== Gys1 (Glycogen [starch] synthase, muscle) in Mus musculus (entries 1 to 204 of 408) ==

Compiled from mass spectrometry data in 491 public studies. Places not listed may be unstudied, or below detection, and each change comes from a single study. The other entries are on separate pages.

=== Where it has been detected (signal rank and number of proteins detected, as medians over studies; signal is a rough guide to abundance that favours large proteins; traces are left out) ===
* rectus femoris muscle: no. 99 of 2700 (1 study)
* triceps brachii muscle: no. 93 of 2000 (1 study)
* muscle: no. 150 of 3500 (3 studies, 100 to 260)
* plantaris muscle: no. 53 of 300 (1 study)
* nucleus pulposus: no. 210 of 4300 (1 study)
* diaphragm: no. 280 of 6100 (1 study)
* skeletal muscle: no. 210 of 3200 (17 studies, middle half 140 to 240)
* extensor digitorum longus muscle: no. 210 of 3400 (2 studies, 150 to 270)
* quadriceps muscle: no. 210 of 3100 (3 studies, 160 to 240)
* EpH4 cells: no. 170 of 1800 (1 study)
* tibialis anterior muscle: no. 190 of 1900 (4 studies, 170 to 280)
* gastrocnemius muscle: no. 210 of 2300 (8 studies, middle half 160 to 240)
* soleus muscle: no. 240 of 2700 (9 studies, middle half 180 to 270)
* flexor digitorum brevis muscle: no. 200 of 1700 (1 study)
* bone marrow neutrophils: no. 410 of 4000 (3 studies, 350 to 810)
* lung fibroblasts: no. 550 of 7100 (1 study)
* late 2-cell embryo: no. 490 of 5200 (2 studies)
* lung neutrophils: no. 460 of 4000 (2 studies, 320 to 600)
* late 1-cell embryo: no. 540 of 5200 (2 studies, 520 to 560)
* germinal vesicle oocytes: no. 470 of 3800 (2 studies, 440 to 490)
* adipose tissue: no. 620 of 6500 (1 study)
* muscle-tendon junction: no. 470 of 3400 (1 study)
* MII oocytes: no. 500 of 3800 (4 studies, 300 to 570)
* skeletal muscle fibers: no. 340 of 1700 (2 studies, 210 to 470)
* Hoxb8-derived neutrophils: no. 530 of 3900 (1 study)
* brown adipose tissue: no. 540 of 3800 (12 studies, middle half 400 to 620)
* left ventricle: no. 640 of 4600 (7 studies, 240 to 1000)
* 8-cell embryo: no. 440 of 1900 (4 studies, 380 to 530)
* heart left ventricle: no. 520 of 2500 (8 studies, middle half 370 to 770)
* heart infarct border zone: no. 580 of 2900 (1 study)
* 4-cell embryo: no. 450 of 1700 (4 studies, 340 to 510)
* right ventricle: no. 760 of 4800 (4 studies, 550 to 900)
* spinal cord stem cell cultures: no. 780 of 4900 (1 study)
* synovial fluid: no. 500 of 2000 (1 study)
* heart: no. 680 of 3400 (37 studies, middle half 560 to 920)
* morula: no. 570 of 2400 (4 studies, 420 to 850)
* 2-cell embryo: no. 500 of 1800 (2 studies, 440 to 560)
* pericytes: no. 830 of 5000 (1 study)
* left atrium: no. 860 of 5300 (2 studies, 560 to 1200)
* E0771 cells: no. 930 of 6000 (1 study)
* subcutaneous adipose tissue: no. 950 of 6200 (2 studies, 730 to 1200)
* full-grown oocytes: no. 680 of 3200 (2 studies, 650 to 720)
* metaphase II oocytes: no. 500 of 1600 (1 study)
* mini-oocytes: no. 960 of 6000 (1 study)
* cortical thymic epithelial cells: no. 680 of 2900 (1 study)
* blood myeloid cells: no. 990 of 6000 (1 study)
* 1-cell embryo: no. 570 of 2000 (2 studies, 460 to 680)
* right atrium: no. 960 of 5500 (2 studies, 590 to 1300)
* cortical astrocytes: no. 1100 of 6500 (1 study)
* astrocytes: no. 1100 of 6200 (1 study)
* forebrain: no. 1200 of 7600 (1 study)
* tendon: no. 830 of 3600 (1 study)
* oocytes: no. 670 of 2000 (6 studies, 260 to 850)
* gonadal adipose tissue: no. 1200 of 6400 (1 study)
* cardiomyocytes: no. 660 of 1800 (3 studies, 340 to 790)
* LM3 cells: no. 1200 of 5800 (1 study)
* B16-F10 cells: no. 1400 of 7400 (1 study)
* N9 microglia: no. 1300 of 6300 (1 study)
* tenocytes: no. 1300 of 6200 (1 study)
* monocytic MDSCs: no. 740 of 1900 (1 study)
* bone marrow: no. 1200 of 4400 (4 studies, 860 to 1600)
* subcutaneous white adipose tissue: no. 1500 of 6100 (3 studies, 1100 to 1800)
* cardiac outflow tract: no. 1500 of 6200 (1 study)
* ML-1 cells: no. 1600 of 7000 (1 study)
* Hoxb8 progenitor cells: no. 1400 of 4800 (1 study)
* oocytes and preimplantation embryos: no. 1000 of 2600 (1 study)
* pulmonary artery smooth muscle cells: no. 940 of 2200 (1 study)
* visceral adipose tissue: no. 1600 of 6300 (2 studies, 1300 to 1900)
* B16 cells: no. 1500 of 5600 (1 study)
* cancer-associated fibroblasts: no. 1500 of 5500 (1 study)
* C2C12 myotubes: no. 1200 of 3700 (4 studies, 920 to 1500)
* lineage-negative bone marrow cells: no. 1400 of 4000 (1 study)
* embryo head: no. 1800 of 7400 (1 study)
* IMG microglial cells: no. 1900 of 7700 (2 studies)
* spinal cord macrophages: no. 2000 of 8400 (1 study)
* Ba/F3 cells: no. 1500 of 4900 (3 studies, 790 to 2200)
* back skin: no. 1300 of 3600 (1 study)
* Th2 cells: no. 1900 of 7200 (2 studies, 1200 to 2600)
* AML cells: no. 1700 of 5600 (1 study)
* hematopoietic progenitor cells: no. 1800 of 6600 (1 study)
* lymph node fibroblastic reticular cells: no. 1200 of 2800 (1 study)
* blood progenitor cells: no. 2100 of 8300 (1 study)
* lymph node T cells: no. 2000 of 7000 (1 study)
* muscle stem cells: no. 1800 of 5900 (2 studies, 660 to 2900)
* epididymal white adipose tissue: no. 1800 of 5500 (4 studies, 1200 to 2100)
* fetal liver HSPCs: no. 1500 of 3800 (1 study)
* blastocyst: no. 1800 of 5200 (2 studies, 1200 to 2400)
* forepaw: no. 1500 of 3500 (1 study)
* fibroblasts: no. 2100 of 6400 (2 studies, 1500 to 2700)
* 3T3-L1 adipocytes: no. 1500 of 3000 (1 study)
* midbrain: no. 1900 of 5100 (1 study)
* lung tumor: no. 2100 of 5500 (1 study)
* MutuDC cells: no. 2300 of 6400 (1 study)
* NSC-34 cells: no. 2200 of 6300 (1 study)
* glomeruli: no. 2800 of 9700 (1 study)
* immortalized bone marrow-derived macrophages: no. 2000 of 4800 (4 studies, 1000 to 3200)
* calvarial osteoblasts: no. 2000 of 4800 (1 study)
* osteoclasts: no. 1700 of 3400 (1 study)
* neural stem cells: no. 2300 of 6500 (2 studies, 2000 to 2700)
* RAW264.7 cells: no. 2100 of 5100 (4 studies, 1100 to 2800)
* gonadal white adipocytes: no. 2600 of 7600 (1 study)
* small cell lung cancer cells: no. 2200 of 5700 (1 study)
* embryo: no. 2200 of 5400 (2 studies, 660 to 3700)
* immortalized macrophages: no. 2100 of 4900 (1 study)
* calvaria: no. 2000 of 4600 (1 study)
* kidney abscess (Mus musculus with Staphylococcus aureus): no. 1400 of 2100 (1 study)
* hepatoma cells: no. 2800 of 8600 (1 study)
* bone marrow-derived dendritic cells: no. 1700 of 3200 (1 study)
* BV-2 cells: no. 2400 of 6100 (4 studies, 1200 to 3900)
* kidney: no. 2300 of 5700 (19 studies, middle half 1600 to 2900)
* Pfa1 embryonic fibroblasts: no. 1600 of 2800 (1 study)
* forearm bone: no. 2500 of 6400 (1 study)
* abscess interface (Mus musculus with Staphylococcus aureus): no. 1500 of 2200 (1 study)
* pelvis: no. 2400 of 6100 (1 study)
* femur: no. 2500 of 6200 (1 study)
* embryonic fibroblasts: no. 2500 of 6400 (19 studies, middle half 2200 to 2800)
* γδT17 cells: no. 2500 of 6100 (1 study)
* pancreas: no. 2600 of 7000 (3 studies, 1400 to 3100)
* mixed forebrain culture: no. 1800 of 3300 (1 study)
* skin fibroblasts: no. 2300 of 5400 (1 study)
* LLC cells: no. 2400 of 5500 (1 study)
* neuroblastoma tumor: no. 2900 of 8200 (2 studies, 2000 to 3900)
* podocytes: no. 2800 of 7400 (1 study)
* thalamus: no. 3100 of 8800 (1 study)
* thoracic aorta: no. 3000 of 7900 (1 study)
* lung adenocarcinoma cells: no. 2500 of 5500 (1 study)
* lens fiber cells: no. 1600 of 2300 (1 study)
* lung: no. 2700 of 6300 (14 studies, middle half 2300 to 3000)
* spinal cord neural stem cells: no. 2500 of 5400 (1 study)
* cultured microglia: no. 2800 of 7000 (1 study)
* mIMCD-3 cells: no. 2400 of 5100 (2 studies, 2300 to 2500)
* Th17 cells: no. 2300 of 4600 (2 studies, 1500 to 3200)
* bone marrow-derived macrophages: no. 2700 of 6300 (6 studies, 1800 to 4000)
* hippocampal neurons: no. 3000 of 7300 (2 studies, 2800 to 3100)
* NIH-3T3 cells: no. 2500 of 5300 (6 studies, 1400 to 3100)
* cytotoxic T cells: no. 2800 of 6600 (5 studies, 1900 to 3900)
* dorsal root ganglion: no. 3100 of 7900 (3 studies, 1300 to 3300)
* MIN6 cells: no. 2600 of 5600 (2 studies, 1800 to 3500)
* bEnd.3 cells: no. 2600 of 5300 (2 studies, 2300 to 2900)
* cortical neurons: no. 2700 of 5800 (4 studies, 1800 to 3700)
* cerebellum: no. 2800 of 6300 (6 studies, 1800 to 4600)
* sperm: no. 2500 of 4600 (2 studies, 2200 to 2700)
* B cells: no. 3000 of 6800 (2 studies, 2400 to 3700)
* gastric epithelial cells: no. 2400 of 4400 (1 study)
* primary myoblasts: no. 2600 of 5000 (2 studies, 2500 to 2700)
* pancreatic islets: no. 3400 of 8500 (2 studies, 2900 to 3900)
* cortical cultures: no. 2400 of 4200 (1 study)
* preosteoclasts: no. 2800 of 5600 (1 study)
* brain: no. 2900 of 6000 (27 studies, middle half 2400 to 3600)
* GT1-7 cells: no. 2500 of 4200 (1 study)
* alveolar macrophages: no. 2400 of 4000 (1 study)
* C2C12 cells: no. 3000 of 6100 (2 studies, 2400 to 3600)
* MEF cells: no. 2700 of 5100 (1 study)
* marginal zone B cells: no. 2700 of 4900 (1 study)
* splenic marginal zone B cells: no. 2700 of 4900 (1 study)
* spleen: no. 3500 of 8100 (7 studies, 2800 to 5700)
* submandibular gland: no. 2400 of 3900 (1 study)
* colon: no. 3100 of 6100 (6 studies, 1200 to 4900)
* T-cell blasts: no. 2500 of 4100 (1 study)
* sciatic nerve: no. 3300 of 7000 (3 studies, 2500 to 4100)
* spinal cord: no. 2300 of 3500 (3 studies, 1300 to 3500)
* kidney tubules: no. 3100 of 6100 (2 studies, 2700 to 3400)
* stomach: no. 3500 of 7700 (3 studies, 2700 to 4100)
* peritoneal mast cells: no. 2700 of 4700 (1 study)
* large intestine: no. 3400 of 7300 (1 study)
* cortico-hippocampal neurons: no. 2500 of 3800 (1 study)
* cecum: no. 2600 of 4200 (1 study)
* iKras PDAC cells: no. 2900 of 5100 (1 study)
* liver: no. 3300 of 6800 (23 studies, middle half 2700 to 4100)
* cortical cultures (Mus musculus with Human alphaherpesvirus 1): no. 2600 of 4100 (1 study)
* activated B cells: no. 3600 of 7800 (2 studies, 3200 to 3900)
* activated splenocytes: no. 2900 of 5000 (1 study)
* thymus: no. 3600 of 7900 (2 studies, 3300 to 4000)
* brain endothelial cells: no. 3000 of 5500 (3 studies, 1200 to 3400)
* Pfa1 cells: no. 2600 of 4100 (1 study)
* head: no. 3100 of 5800 (1 study)
* ovary: no. 3400 of 6900 (2 studies, 3200 to 3500)
* pancreatic cancer organoids: no. 2900 of 5100 (1 study)
* frontal cortex: no. 3000 of 5400 (2 studies, 2300 to 3700)
* hypothalamus: no. 3400 of 6700 (4 studies, 2100 to 4300)
* T cells: no. 3600 of 7400 (1 study)
* nucleus accumbens: no. 3100 of 5400 (1 study)
* kidney medullary cells: no. 2700 of 4200 (1 study)
* small intestine: no. 3200 of 6000 (2 studies, 3000 to 3500)
* cerebral cortex: no. 3500 of 6900 (6 studies, 2300 to 4800)
* Hoxb8-derived macrophages: no. 2800 of 4300 (1 study)
* CD4+ T cells: no. 3600 of 7100 (5 studies, 2700 to 4800)
* prefrontal cortex: no. 3300 of 6200 (3 studies, 3100 to 3500)
* hippocampus: no. 3100 of 5500 (19 studies, middle half 2300 to 3700)
* proximal colon: no. 3300 of 5900 (1 study)
* BMA3.1A7 cells: no. 3200 of 5500 (1 study)
* anterior presomitic mesoderm: no. 3700 of 7500 (1 study)
* leukemia stem cells: no. 3300 of 6100 (2 studies, 1200 to 5400)
* posterior presomitic mesoderm: no. 3700 of 7400 (1 study)
* MH22a cells: no. 3500 of 6300 (1 study)
* striatum: no. 3700 of 7200 (4 studies, 2400 to 4400)
* embryonic stem cells: no. 3300 of 5700 (6 studies, 1700 to 4000)
* distal colon: no. 3400 of 6000 (1 study)
* dentate gyrus: no. 3100 of 4700 (1 study)
* retina: no. 3800 of 7300 (3 studies, 2700 to 5300)
* spleen B cells: no. 3500 of 5900 (2 studies, 3300 to 3700)
* somites: no. 3900 of 7500 (1 study)
* naive CD4+ T cells: no. 3000 of 4500 (1 study)
* microglia: no. 3700 of 6700 (4 studies, 1400 to 4200)